# Macaca fascicularis MAP1A Microtubule associated protein 1A

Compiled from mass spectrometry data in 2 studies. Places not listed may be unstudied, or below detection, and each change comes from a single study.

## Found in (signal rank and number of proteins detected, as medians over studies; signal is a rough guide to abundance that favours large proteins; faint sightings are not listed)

• cerebral cortex; no. 1500 of 5300 (1 study)
• spinal cord; no. 2200 of 5200 (1 study)

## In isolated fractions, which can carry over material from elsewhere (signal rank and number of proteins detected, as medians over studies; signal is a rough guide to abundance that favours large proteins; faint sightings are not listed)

• cerebral cortex, synaptosomes; no. 110 of 7900 (1 study)